== Yipf4 Protein YIPF4 in Rattus norvegicus [Q5M7T4] ==

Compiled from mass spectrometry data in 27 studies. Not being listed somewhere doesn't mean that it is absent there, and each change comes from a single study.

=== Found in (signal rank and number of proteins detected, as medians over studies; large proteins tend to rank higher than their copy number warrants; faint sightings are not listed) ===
• INS-1E cells — no. 1800 of 10000 (1 study)
• bone marrow mesenchymal stromal cells — no. 1700 of 7300 (1 study)
• spermatocytes — no. 1600 of 4300 (1 study)
• kidney — no. 1900 of 5100 (4 studies, 1600 to 4200)
• Sertoli cells — no. 1800 of 4400 (1 study)
• testis — no. 1500 of 2900 (2 studies, 1300 to 1600)
• spermatids — no. 1900 of 4200 (1 study)
• liver — no. 2000 of 4100 (3 studies, 1500 to 2600)
• spleen — no. 1600 of 2600 (1 study)
• R28 cells — no. 2200 of 4200 (1 study)
• cardiomyocytes — no. 2200 of 4000 (1 study)
• atrial cardiomyocytes — no. 2400 of 4400 (1 study)
• INS-1 832/13 cells — no. 2200 of 3200 (1 study)
• submandibular gland — no. 2700 of 4700 (1 study)
• lung — no. 3400 of 6400 (2 studies, 1700 to 5100)
• heart — no. 3500 of 6400 (3 studies, 340 to 4500)
• trigeminal ganglion — no. 3100 of 4800 (1 study)
• NR8383 cells — no. 3500 of 6000 (1 study)
• spinal cord — no. 3200 of 4900 (3 studies, 1800 to 4500)
• primitive heart tube — no. 4400 of 7100 (1 study)
• heart primordium — no. 4500 of 7200 (1 study)
• neurointermediate lobe of pituitary — no. 4700 of 7400 (2 studies, 4400 to 5100)
• hippocampus — no. 6100 of 8900 (2 studies, 5600 to 6600)

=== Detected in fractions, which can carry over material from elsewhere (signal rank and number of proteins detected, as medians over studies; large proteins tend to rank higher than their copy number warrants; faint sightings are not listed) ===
• INS-1E cells, membranes — no. 850 of 9300 (1 study)

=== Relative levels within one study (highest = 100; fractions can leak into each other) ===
• fractions of INS-1E cells: membranes 100, whole 39, nucleus 20, cytoplasm 1

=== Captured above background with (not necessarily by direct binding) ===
• UV crosslinking vs no UV, after pacSph labelling [streptavidin pull-downs of pacSph-labelled sphingolipid-protein complexes from Sgpl1-knockout rat Ins1E cells]: 3.4× (n=4, technical repeats)

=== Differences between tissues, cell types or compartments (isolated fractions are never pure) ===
• cytoplasm vs total lysate [Rattus norvegicus INS-1E cells]: 40× lower (n=3)
• membrane fraction vs total lysate [Rattus norvegicus INS-1E cells]: 2× higher (n=3)
• nucleus vs total lysate [Rattus norvegicus INS-1E cells]: 2× lower (n=3)